Title: Proteins of the inner membrane domain fraction from Mycobacterium tuberculosis [1-284 of 569]

Mycobacteria have a laterally distinct membrane region, the inner membrane domain (IMD), which is thought to concentrate cell envelope biosynthesis near the growing cell poles. Log-phase cells of the attenuated M. tuberculosis strain mc2 6230 (lacking the RD1 region and the pantothenate synthesis genes) were lysed and separated on a sucrose density gradient. The lighter membrane fractions (about 1.08–1.11 g/mL), which define the IMD, were pooled, pelleted and analysed by spectral counting.

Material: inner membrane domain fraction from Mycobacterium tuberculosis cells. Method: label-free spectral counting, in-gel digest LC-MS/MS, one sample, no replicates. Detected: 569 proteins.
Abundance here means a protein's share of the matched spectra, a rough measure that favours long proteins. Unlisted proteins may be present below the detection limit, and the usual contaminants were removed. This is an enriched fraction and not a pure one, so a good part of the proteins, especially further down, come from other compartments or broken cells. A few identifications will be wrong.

1. rplA, Large ribosomal subunit protein uL1 [A0A045J958]; 4.2%
2. hup, DNA-binding protein HupB [A0A0E8WGD0]; 2.3%
3. glnA1, Glutamine synthetase [A0A045JRZ5]; 1.7%
4. rplM, Large ribosomal subunit protein uL13 [A0A0T9D5H2]; 1.3%
5. accC, Biotin-dependent acyl-coenzyme A carboxylase alpha3 subunit [A0A045H9V5]; 1.2%
6. rplC, Large ribosomal subunit protein uL3 [A0A2I7W4C3]; 1.1%
7. rpoC, DNA-directed RNA polymerase subunit beta' [A0AA44LKE2]; 1.1%
8. mdlB_1, Putative L-lactate dehydrogenase [A0A0E8U3Y7]; 1%
9. rplB, Large ribosomal subunit protein uL2 [A0A045H5T7]; 0.89%
10. rplQ, Large ribosomal subunit protein bL17 [A0A2I7WCR0]; 0.88%
11. fas, Fatty acid synthase [A0ABD4PYJ0]; 0.85%
12. IrpA, 10 kDa iron regulated protein Irp10 [L7N4H1]; 0.83%
13. pnp, Polyribonucleotide nucleotidyltransferase [A0AA44RLY4]; 0.83%
14. rplJ, Large ribosomal subunit protein uL10 [A0AB33SMT1]; 0.82%
15. rplO, Large ribosomal subunit protein uL15 [A0A654TTE7]; 0.81%
16. rpsH, Small ribosomal subunit protein uS8 [A0A2I7W4F9]; 0.76%
17. mas-1, Mycocerosic acid synthase [A0A0E8NV99]; 0.75%
18. rplE, Large ribosomal subunit protein uL5 [A0A2I7W4D7]; 0.69%
19. rplF, Large ribosomal subunit protein uL6 [A0A045JJU1]; 0.69%
20. rplI, Large ribosomal subunit protein bL9 [A0A655HSZ7]; 0.69%
21. pks2, Phthioceranic/hydroxyphthioceranic acid synthase [A0AB73YAN5]; 0.68%
22. fabG4, 3-oxoacyl-ACP reductase [A0A655I183]; 0.65%
23. J8J21_08545, Multifunctional 2-oxoglutarate metabolism enzyme [A0ABD4PXZ6]; 0.61%
24. fadI, 3-ketoacyl-CoA thiolase [A0A045GLW2]; 0.59%
25. smc_5, 35kd antigen [A0A045GUK1]; 0.59%
26. rplV, Large ribosomal subunit protein uL22 [A0A045H760]; 0.58%
27. fadJ, Fatty acid oxidation complex subunit alpha [A0A045IX35]; 0.54%
28. gltB_2, Ferredoxin-dependent glutamate synthase 1 [A0A045GNB6]; 0.53%
29. DSJ38_13050, Acyl-CoA carboxylase subunit beta [A0AB73YJA1]; 0.53%
30. rplD, Large ribosomal subunit protein uL4 [A0A2I7W4Q5]; 0.53%
31. DSJ38_02535, SDR family NAD(P)-dependent oxidoreductase [A0ABD7HEC0]; 0.52%
32. rplT, Large ribosomal subunit protein bL20 [A0A045KJ85]; 0.52%
33. accD5_3, Acyl-CoA carboxylase subunit beta [A0A045J8R2]; 0.49%
34. gyrA, DNA gyrase subunit A [A0A655IY72]; 0.49%
35. rplR, Large ribosomal subunit protein uL18 [A0A045JK28]; 0.48%
36. rpoB, DNA-directed RNA polymerase subunit beta [A0A0U0QPK1]; 0.48%
37. A4S10_03079, Phthiodiolone/phenolphthiodiolone dimycocerosates ketoreductase [A0A045GQK0]; 0.48%
38. rpsA, Small ribosomal subunit protein bS1 [A0A0U0RWI8]; 0.47%
39. rpsM, Small ribosomal subunit protein uS13 [A0A045GT82]; 0.47%
40. rplU, Large ribosomal subunit protein bL21 [A0A0U0S611]; 0.45%
41. sadH_2, Probable oxidoreductase EphD [A0A045HBJ1]; 0.45%
42. mas, Mycocerosic acid synthase [A0A0E8V6Y3]; 0.45%
43. katG, Catalase-peroxidase [V5M302]; 0.42%
44. rpsB, Small ribosomal subunit protein uS2 [A0A045HD35]; 0.42%
45. rpsC, Small ribosomal subunit protein uS3 [A0A655JRK0]; 0.41%
46. A0A045IDY4, Enoyl reductase; 0.41%
47. rplY, Large ribosomal subunit protein bL25 [A0A045JAK4]; 0.41%
48. infB, Translation initiation factor IF-2 [A0A0E8VJQ7]; 0.41%
49. fadD_2, Fatty-acid-CoA ligase FadD6 (Fatty-acid-CoA synthetase) (Fatty-acid-CoA synthase) [A0A045IRH8]; 0.41%
50. xyoA, L-gulono-1,4-lactone dehydrogenase [A0A045IUM0]; 0.4%
51. rpsD, Small ribosomal subunit protein uS4 [A0A2I7WCN1]; 0.4%
52. yhdN, General stress protein 69 [A0A0E8WXJ8]; 0.4%
53. rpsS, Small ribosomal subunit protein uS19 [A0A045IXT2]; 0.4%
54. rplS, Large ribosomal subunit protein bL19 [A0A045IDD2]; 0.4%
55. topA, DNA topoisomerase 1 [A0A0E8VY41]; 0.4%
56. pks, Acyltransferase domain-containing protein [A0A045J9J0]; 0.39%
57. rplL, Large ribosomal subunit protein bL12 [A0A045HTX9]; 0.38%
58. rplP, Large ribosomal subunit protein uL16 [A0A045IWV9]; 0.36%
59. glpD_2, Glycerol-3-phosphate dehydrogenase [A0A045JCW3]; 0.36%
60. DSJ38_17925, Acyl-AMP synthetase [A0ABD7H5J1]; 0.35%
61. fadE10, Probable acyl-CoA dehydrogenase FadE10 [A0A045KBL3]; 0.35%
62. lip2, Alpha/beta hydrolase [A0A0E8NMX0]; 0.34%
63. gdh, NAD-dependent glutamate dehydrogenase [A0AB33SP38]; 0.34%
64. ilvB1, Acetolactate synthase [A0A045JGR5]; 0.33%
65. ubiF, Oxidoreductase [A0A045JSM5]; 0.33%
66. copA_2, Probable copper-exporting P-type ATPase V [A0A9P1PE26]; 0.33%
67. ERS007703_04271, Short chain dehydrogenase [A0A0U0SJF0]; 0.33%
68. DSJ38_18100, Peptidase M28 [A0AB73YNW0]; 0.33%
69. lipN, Lipase/esterase LIPN [A0A0U0QQK8]; 0.32%
70. glfT2, Galactofuranosyl transferase GlfT [A0A2I7WDP0]; 0.32%
71. J8J21_00975, Aldehyde dehydrogenase [A0ABD4PTT8]; 0.32%
72. gabD2, Putative succinate-semialdehyde dehydrogenase [A0A2I7W7F1]; 0.32%
73. J8J21_16060, Acyl-CoA synthetase [A0ABD4Q3G1]; 0.32%
74. ctpC, Manganese/zinc-exporting P-type ATPase [A0A2I7WC42]; 0.31%
75. secA, Protein translocase subunit SecA [A0A0T9KKZ8]; 0.31%
76. A0A045IAU9, Patatin-like phospholipase family protein; 0.29%
77. dnaK, Chaperone protein DnaK [B3VHV1]; 0.29%
78. A4S10_02466, Conserved membrane protein of uncharacterized function [A0A045JNL3]; 0.29%
79. A0A045H5U7, Acetyl-CoA C-acetyltransferase; 0.29%
80. rpsG, Small ribosomal subunit protein uS7 [A0A045JMN7]; 0.28%
81. dprE1, Decaprenylphosphoryl-beta-D-ribose oxidase [A0A655D053]; 0.28%
82. bfrB, Ferritin [A0A045ILL1]; 0.28%
83. aceE, Pyruvate dehydrogenase E1 component [A0A062WIC9]; 0.28%
84. J8J21_16650, Probable helicase HelY [A0ABD4Q4E6]; 0.28%
85. dhmA_1, Haloalkane dehalogenase [A0A045GYK2]; 0.28%
86. DSJ38_07655, Nitroreductase family deazaflavin-dependent oxidoreductase [A0AB73YZ02]; 0.28%
87. rplN, Large ribosomal subunit protein uL14 [A0ABF7PH66]; 0.27%
88. A4S10_03849, Metallophosphoesterase [A0A045H961]; 0.26%
89. galE4, Chondramide synthase cmdD [A0A0E9ABE7]; 0.26%
90. groL2, Chaperonin GroEL [A0A045HTZ7]; 0.26%
91. A4S10_00240, Diacylglycerol O-acyltransferase [A0AA44LJR7]; 0.26%
92. fadH_1, 2,4-dienoyl-CoA reductase [A0A045IZA6]; 0.26%
93. ERS027659_02671, Hypothetical alanine and arginine rich protein [A0A655A920]; 0.26%
94. J8J21_01030, Cytochrome P450 [A0ABD4PTW9]; 0.26%
95. glnA4, Glutamine synthetase [A0A045IFV7]; 0.26%
96. A4S10_02572, Enoyl-ACP reductase [A0A045GWY3]; 0.25%
97. rplX, Large ribosomal subunit protein uL24 [A0A2I7W4D6]; 0.25%
98. nadE, Glutamine-dependent NAD(+) synthetase [A0A0E7XKF2]; 0.24%
99. DSJ38_05575, Citrate synthase [A0AB73YWC2]; 0.24%
100. hsaD, Hydrolase [A0A655D101]; 0.24%
101. J8J21_19280, GMC family oxidoreductase [A0ABD4Q5T0]; 0.24%
102. dprE1_1, Delta(24)-sterol reductase [A0A2I7WDF0]; 0.24%
103. arsA_2, Anion transporter ATPase [A0A655ALS2]; 0.24%
104. tkt, Transketolase [A0AAQ2Z2V5]; 0.24%
105. cyp140, 6-deoxyerythronolide B hydroxylase [A0A045IU41]; 0.24%
106. A0A045IZ96, Fatty acyl-CoA reductase; 0.24%
107. DSJ38_17085, ERCC4 domain-containing protein [A0AB73YB54]; 0.24%
108. DSJ38_07390, Acyl-CoA synthetase [A0AB73YHM3]; 0.22%
109. A4S10_01271, Alpha/beta hydrolase [A0A045JX18]; 0.22%
110. glgE, Alpha-1,4-glucan:maltose-1-phosphate maltosyltransferase [A0AB73YWU9]; 0.22%
111. ethA_1, Monooxygenase ethA [A0A654ZPG8]; 0.22%
112. rplK, Large ribosomal subunit protein uL11 [A0A045H4N4]; 0.22%
113. pks12, Polyketide synthase pks12 [A0AAQ2Z3N2]; 0.22%
114. guaB1, GMP reductase [A0ABD4Q3Q7]; 0.21%
115. ERS007703_00328, Protein similar to JAG protein [A0A0U0QK94]; 0.21%
116. choD, Cholesterol oxidase [A0A0U0R465]; 0.21%
117. rng, Ribonuclease E [A0A045K287]; 0.21%
118. phbB, Decaprenylphosphoryl-2-keto-beta-D-erythro-pentose reductase [A0A045KCJ0]; 0.21%
119. sppA, Protease 4 [A0AA44LKH5]; 0.21%
120. whiA, Probable cell division protein WhiA [A0A045H462]; 0.21%
121. rebM_4, Methyltransferase [A0A0T9G5J5]; 0.21%
122. DSJ38_07900, Methylcrotonoyl-CoA carboxylase [A0ABD7HAP9]; 0.21%
123. ampC_2, Beta-lactamase [A0A045KDC1]; 0.21%
124. fum, Fumarate hydratase class II [A0A045IXZ8]; 0.2%
125. rho, Transcription termination factor Rho [A0A655IJ69]; 0.2%
126. rpsQ, Small ribosomal subunit protein uS17 [A0AB73YHZ8]; 0.2%
127. noeI, FkbM family methyltransferase [A0A0U0QVB2]; 0.2%
128. A4S10_02356, DUF2236 domain-containing protein [A0A066RWQ6]; 0.2%
129. DSJ38_14090, Circularly permuted type 2 ATP-grasp protein [A0ABD7H789]; 0.2%
130. DKC2_2538, Trehalase [A0A655CFY7]; 0.2%
131. fabG_2, Bile acid 7-dehydroxylase 2 [A0A045H6E8]; 0.19%
132. rplW, Large ribosomal subunit protein uL23 [A0A045J9M3]; 0.19%
133. rpsE, Small ribosomal subunit protein uS5 [A0A045JKV0]; 0.19%
134. A4S10_01178, 3 beta-hydroxysteroid dehydrogenase/Delta 5-->4-isomerase [A0A045K7Q6]; 0.19%
135. ssb_1, Single-stranded DNA-binding protein [A0A2I7W2D1]; 0.19%
136. A4S10_00713, Neutral ceramidase [A0A045H4E2]; 0.19%
137. fadE8, Acyl-CoA dehydrogenase [A0A655AFW7]; 0.19%
138. cfa_2, Class I SAM-dependent methyltransferase [A0A0E8V357]; 0.19%
139. A4S10_02081, Class I SAM-dependent methyltransferase [A0A0E8NSJ5]; 0.19%
140. fba, Fructose-bisphosphate aldolase [A0A045IWY1]; 0.19%
141. ulaG, Conserved exported protein of uncharacterized function [A0A045H546]; 0.19%
142. CAB90_00795, Mycofactocin system heme/flavin oxidoreductase MftD [A0A2I7W4A8]; 0.19%
143. A4S10_02876, S-adenosyl-L-methionine-dependent methyltransferase [A0A045HDJ9]; 0.18%
144. psd, Phosphatidylserine decarboxylase proenzyme [A0A0U0QZM9]; 0.18%
145. DSJ38_21140, FkbM family methyltransferase [A0A045K7L3]; 0.18%
146. cbs, Cystathionine beta-synthase [A0A655A5J6]; 0.18%
147. guaB2, Inosine-5'-monophosphate dehydrogenase [A0A0U0S520]; 0.18%
148. pspA_1, Histidine phosphatase family protein [A0A045JU60]; 0.18%
149. DSJ38_00485, amidase [A0ABD7HFA4]; 0.18%
150. A4S10_01772, Anaphase-promoting complex, cyclosome, subunit 3 [A0A045JSN8]; 0.18%
151. A4S10_02275, Alkylhydroperoxidase AhpD family core domain-containing protein [A0A045JRT7]; 0.18%
152. A4S10_00491, Alkylhydroperoxidase AhpD family core domain-containing protein [A0A045HTV1]; 0.18%
153. DSJ38_15295, Alpha/beta hydrolase [A0AB73YSD3]; 0.18%
154. amiC, Putative amidase AmiC [A0A045IEP4]; 0.18%
155. plsB_2, Glycerol-3-phosphate acyltransferase [A0A0E9A518]; 0.18%
156. rpsO, Small ribosomal subunit protein uS15 [A0A2I7WAK7]; 0.18%
157. nasF, Uroporphyrinogen-III C-methyltransferase [A0A045JSB7]; 0.18%
158. acn, Aconitate hydratase A [A0A654T8Z5]; 0.18%
159. dnaG, DNA primase [A0A654T9G8]; 0.16%
160. cspD, Cold shock protein B cspB [A0A045HUX4]; 0.16%
161. A4S10_02019, Polyketide cyclase / dehydrase and lipid transport [A0A045HGK5]; 0.16%
162. DKC2_4101, Uncharacterized protein [A0A045GNA6]; 0.16%
163. rsfS, Ribosomal silencing factor RsfS [A0A2I7W9H7]; 0.16%
164. lipO, Esterase [A0A655I1V3]; 0.16%
165. mmgC_2, Acyl-CoA dehydrogenase [A0A045I3B1]; 0.16%
166. uvrD2, ATP-dependent DNA helicase UvrD2 [A0ABD4Q081]; 0.16%
167. echA8_8, Enoyl-CoA hydratase echA21 [A0A0E8B8A5]; 0.16%
168. rpoA, DNA-directed RNA polymerase subunit alpha [A0A2I7WCS4]; 0.16%
169. A0A045KKR8, Bifunctional nicotinamide mononucleotide adenylyltransferase/ADP-ribose pyrophosphatase; 0.16%
170. A4S10_03080, Phthiotriol/phenolphthiotriol dimycocerosates methyltransferase [A0A0E8B631]; 0.16%
171. DSJ38_06165, Cytochrome P450 [A0AB73YC07]; 0.16%
172. kdgR, IclR family transcriptional regulator [A0A045IAK0]; 0.16%
173. truB, tRNA pseudouridine synthase B [A0A045HEX7]; 0.16%
174. A4S10_00069, Macro domain-containing protein [A0A045JW26]; 0.15%
175. abmR, Transcriptional regulator AbmR [A0A045H2T2]; 0.15%
176. tuf, Elongation factor Tu [A0A2I7W4F1]; 0.15%
177. wbbL, N-acetylglucosaminyl-diphospho-decaprenol L-rhamnosyltransferase [A0A655IKE6]; 0.15%
178. J8J21_12155, NUDIX hydrolase [A0ABD4Q331]; 0.15%
179. J8J21_11520, Dihydrolipoamide acetyltransferase component of pyruvate dehydrogenase complex [A0ABD4PZC9]; 0.15%
180. dhaA_1, Haloalkane dehalogenase [A0A045IUZ3]; 0.15%
181. A0A0T5XWZ5, Protein of uncharacterized function (DUF385); 0.15%
182. gcvB, Glycine dehydrogenase (decarboxylating) [A0A045KGD4]; 0.15%
183. nth, Endonuclease III [A0ABD7HF46]; 0.15%
184. menB_1, 1,4-dihydroxy-2-naphthoyl-CoA synthase [A0A0E8VBW8]; 0.15%
185. iniC, IIsoniazid inducible protein IniC [A0A2I7W3C7]; 0.15%
186. hapE_4, Baeyer-Villiger monooxygenase [A0A045JB41]; 0.15%
187. A4S10_03686, Acetoacetate decarboxylase [A0A045I4Q2]; 0.15%
188. atpA, ATP synthase subunit alpha [A0A045HLY4]; 0.15%
189. ctpV_3, Probable cation-transporting ATPase G [A0A045JP81]; 0.15%
190. rpmC_1, Large ribosomal subunit protein uL29 [A0A045IQ64]; 0.15%
191. metK, S-adenosylmethionine synthase [A0A655JK07]; 0.14%
192. ppsE, Phenolphthiocerol/phthiocerol polyketide synthase subunit E [A0AB33SVH5]; 0.14%
193. prcB, Proteasome subunit beta [A0A2I7W8H9]; 0.14%
194. ubiB_2, AarF/ABC1/UbiB kinase family protein [A0A0E8BMA4]; 0.14%
195. deaD, ATP-dependent RNA helicase DeaD [A0A045J3C4]; 0.14%
196. lpd, Dihydrolipoyl dehydrogenase [A0AB33SS62]; 0.14%
197. DKC2_2340, Epimerase [A0A045JRZ0]; 0.14%
198. clcD, Carboxymethylenebutenolidase [A0A045JMN2]; 0.14%
199. uppS, Isoprenyl transferase [A0A045I716]; 0.14%
200. sadH_1, Putative oxidoreductase SadH [A0A045J3M1]; 0.14%
201. ERS007679_02111, Transcriptional regulatory protein [A0A655I657]; 0.14%
202. rpsP, Small ribosomal subunit protein bS16 [A0A2I7WAX1]; 0.14%
203. DKC2_2351, CHAD domain-containing protein [A0AAQ2U5I1]; 0.14%
204. acdA_4, Acyl-CoA dehydrogenase [A0A045IAL2]; 0.14%
205. icl_1, Isocitrate lyase [A0A045H6H0]; 0.14%
206. A4S10_02816, Class I SAM-dependent RNA methyltransferase [A0A045GU30]; 0.14%
207. ethA_4, Monooxygenase [A0A0U0R5C0]; 0.14%
208. pyrD, Dihydroorotate dehydrogenase (quinone) [A0A0E7THL7]; 0.14%
209. metE, 5-methyltetrahydropteroyltriglutamate--homocysteine S-methyltransferase [A0A2I7W5M4]; 0.14%
210. CAB90_04105, Anion transporter ATPase [A0A2I7WD93]; 0.13%
211. bfrA, ferroxidase [A0A2I7W7U2]; 0.13%
212. acpP, Acyl carrier protein [A0A0U0RXJ1]; 0.13%
213. rpsI, Small ribosomal subunit protein uS9 [A0A2I7WCM8]; 0.13%
214. cysL_2, LysR family transcriptional regulator [A0A045JN77]; 0.13%
215. ERS007681_03051, HAD hydrolase, family IB [A0A654TC16]; 0.13%
216. alkJ, Dehydrogenase FAD flavoprotein GMC oxidoreductase [A0A655JB32]; 0.13%
217. gltB_1, Glutamate synthase [A0A045I729]; 0.13%
218. dnaX_2, DNA polymerase III subunit gamma/tau [A0A045H985]; 0.13%
219. qmcA, Exported conserved protein [A0A045IZQ8]; 0.13%
220. DKC2_1038, Acetyl-CoA carboxylase [A0AAQ2U2D8]; 0.13%
221. ctpH, Probable cation-transporting ATPase I [A0A045HTY2]; 0.13%
222. A4S10_01638, Ketoacyl reductase [A0A045KIY9]; 0.13%
223. uvrA, UvrABC system protein A [A0AAQ2Z282]; 0.13%
224. A0A045HBN4, SGNH/GDSL hydrolase family protein; 0.13%
225. A4S10_02532, Alpha-E domain-containing protein [A0A045GWF4]; 0.13%
226. pstS1_1, Phosphate-binding protein [A0A045H627]; 0.13%
227. fadB2, 3-hydroxybutyryl-CoA dehydrogenase [A0A045HU66]; 0.13%
228. A4S10_03400, Oxidoreductase [A0A045IA03]; 0.13%
229. rsmB, 16S rRNA m5C967 methyltransferase [A0A045J0E8]; 0.13%
230. sahH, Adenosylhomocysteinase [A0A2I7WC09]; 0.13%
231. clpC, ATPase with chaperone activity, ATP-binding subunit [A0A655A8F3]; 0.12%
232. ctpI, Probable cation-transporting ATPase I [A0A0E8UIS7]; 0.12%
233. glcB, Malate synthase G [A0A655IIG8]; 0.12%
234. rpmF, Large ribosomal subunit protein bL32 [A0A045IMI5]; 0.12%
235. menH, Demethylmenaquinone methyltransferase [A0A655I5M3]; 0.12%
236. ephF, Epoxide hydrolase [A0A654T910]; 0.12%
237. acdA_3, Acyl-CoA dehydrogenase [A0A045H921]; 0.12%
238. eno, Enolase [A0A2I7W5Q6]; 0.12%
239. bpoC_2, Alpha/beta hydrolase [A0A045IQT3]; 0.12%
240. plsC_1, 1-acyl-sn-glycerol-3-phosphate acyltransferase [A0A045K179]; 0.12%
241. A4S10_00315, Esterase [A0A0E7ZTC8]; 0.12%
242. atpG, ATP synthase gamma chain [A0A655A7R8]; 0.12%
243. ffh, Signal recognition particle protein [A0A045HDZ6]; 0.12%
244. nuoG, NADH-quinone oxidoreductase [A0A045JB92]; 0.12%
245. fadD31, Acyl-AMP synthetase [A0A0E7Z9C5]; 0.12%
246. ERS007703_04104, Transferase [A0A0T9NZY8]; 0.12%
247. A4S10_01528, Polyketide cyclase / dehydrase and lipid transport [A0A045HM03]; 0.12%
248. thcA, Probable aldehyde dehydrogenase [A0A045HU59]; 0.12%
249. DSJ38_18105, Amino acid deaminase/aldolase [A0ABD7H4Z4]; 0.12%
250. A4S10_01027, DUF1490 family protein [A0A045IMV5]; 0.12%
251. accA2, Biotin-dependent 3-methylcrotonyl-coenzyme A carboxylase alpha1 subunit [A0AAQ2Z292]; 0.12%
252. CAB90_03247, D-amino acid aminohydrolase [A0A2I7WAY4]; 0.12%
253. ERS007720_01572, Short-chain alcohol dehydrogenase/reductase [A0A655IJ12]; 0.12%
254. cocE_1, Hydrolase [A0A045ISS9]; 0.12%
255. cfiB, Pyruvate carboxylase [A0A045HFE3]; 0.12%
256. A0A045I6J0, Cytochrome P450; 0.12%
257. cshA, RNA helicase [A0A045H8B3]; 0.11%
258. A4S10_01748, Cytochrome P450 [A0A0E8UFW5]; 0.11%
259. hsaC, Extradiol dioxygenase [A0A2I7WD02]; 0.11%
260. mihF, Integration host factor [A0A0U0SDY2]; 0.11%
261. DSJ38_19165, HAD-IB family hydrolase [A0AB73YNH6]; 0.11%
262. pepN, Aminopeptidase N [A0A045JNU4]; 0.11%
263. prcA_1, Proteasome subunit alpha [A0A655IUE1]; 0.11%
264. ERS027661_03086, Catechol O-methyltransferase [A0A655ACZ1]; 0.11%
265. pgaC, Sugar transferase [A0A045H598]; 0.11%
266. ERS007661_04118, Polyketide cyclase [A0A655FYA6]; 0.11%
267. A4S10_00594, Menaquinone reductase [A0A045H4W2]; 0.11%
268. smc_7, Chromosome partition protein Smc [A0A045IEJ3]; 0.11%
269. A4S10_03592, Alpha/beta hydrolase [A0A045IU89]; 0.11%
270. DSJ38_15320, Guanylate cyclase [A0A045J5J9]; 0.11%
271. dagK_2, Diacylglycerol kinase [A0A045JTJ2]; 0.11%
272. DSJ38_15905, Probable acetyl-CoA acetyltransferase [A0AB73YA14]; 0.11%
273. lnt_1, Apolipoprotein N-acyltransferase [A0A0E8VYZ8]; 0.11%
274. ERS007679_03575, Rhamnosyl O-methyltransferase [A0A0T9V5C6]; 0.11%
275. parB_1, Chromosome partitioning protein ParB [A0A0U0QLJ2]; 0.11%
276. ybeZ_1, PhoH-like protein [A0A655I5X4]; 0.11%
277. DSJ38_16225, DUF2293 domain-containing protein [A0AB73YRW9]; 0.11%
278. trmI, tRNA (adenine(58)-N(1))-methyltransferase TrmI [A0A045JNQ1]; 0.11%
279. rpmA, Large ribosomal subunit protein bL27 [A0A045K0G1]; 0.11%
280. A4S10_00555, Deazaflavin-dependent nitroreductase [A0A045IX73]; 0.094%
281. espA_1, ESX-1 secretion-associated protein EspA [A0A045H672]; 0.094%
282. CAB90_01580, Monooxygenase [A0A2I7W6J1]; 0.094%
283. hemB, Delta-aminolevulinic acid dehydratase [A0A045IP41]; 0.094%
284. hbhA, Heparin-binding hemagglutinin [A0A0E8VAG0]; 0.094%

Ribosomal proteins and other cytoplasmic machinery such as RNA polymerase rank highly, because this light membrane fraction sediments close to the cytoplasmic fraction and is not a pure membrane preparation. Enzymes that build the virulence lipid phthiocerol dimycocerosate are prominent, including mycocerosic acid synthase and the phthiodiolone dimycocerosate ketoreductase. Values are each protein's share of the sample's spectral counts, not absolute amounts.